**Alpha-form rubisco activase (RCAalpha), Glycine max**

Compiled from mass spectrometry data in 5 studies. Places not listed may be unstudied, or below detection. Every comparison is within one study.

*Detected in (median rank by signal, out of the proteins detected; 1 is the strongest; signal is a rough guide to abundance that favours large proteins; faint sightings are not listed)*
leaf — #140 of 1800 (4 studies, 120 to 250)
leaf (Glycine max with Tetranychus urticae) — #110 of 840 (1 study)
root — #2900 of 5500 (1 study)